== Ubiquinone biosynthesis monooxygenase COQ6, mitochondrial (COQ6) in Sus scrofa ==

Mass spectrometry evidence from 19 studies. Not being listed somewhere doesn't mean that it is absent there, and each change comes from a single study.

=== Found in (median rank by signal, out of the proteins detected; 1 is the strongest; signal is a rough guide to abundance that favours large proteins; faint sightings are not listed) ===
* right ventricle  #290 of 5000 (1 study)
* left atrium  #290 of 5200 (1 study)
* left ventricle  #300 of 5000 (1 study)
* right atrium  #350 of 5200 (1 study)
* heart  #400 of 2400 (1 study)
* heart left ventricle  #720 of 2400 (2 studies, 420 to 1000)
* skeletal muscle  #880 of 3000 (1 study)
* pancreatic ductal organoids  #1800 of 8300 (1 study)
* kidney  #1200 of 3300 (1 study)
* longissimus dorsi muscle  #1500 of 5100 (1 study)
* vocal fold  #900 of 1600 (1 study)
* cecum  #1500 of 3500 (1 study)
* heart  #930 of 1400 (1 study)
* pancreas  #2100 of 6500 (2 studies, 1500 to 2700)
* anterior pituitary cells  #2200 of 6400 (1 study)
* liver  #2300 of 5600 (1 study)
* caudate nucleus  #2300 of 5100 (1 study)
* cerebral cortex  #2400 of 4600 (1 study)
* duodenum  #2300 of 3500 (1 study)
* jejunum  #2400 of 3500 (1 study)
* proximal colon  #2400 of 3500 (1 study)
* lung  #3400 of 6100 (1 study)
* endometrium  #3500 of 5100 (1 study)
* pituitary gland  #4000 of 6400 (1 study)

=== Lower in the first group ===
* Duchenne muscular dystrophy model (DMD exon 52 deletion) vs wild type — skeletal muscle (tibialis cranialis) of 3.5-month-old pigs — 1.9-fold (n=3)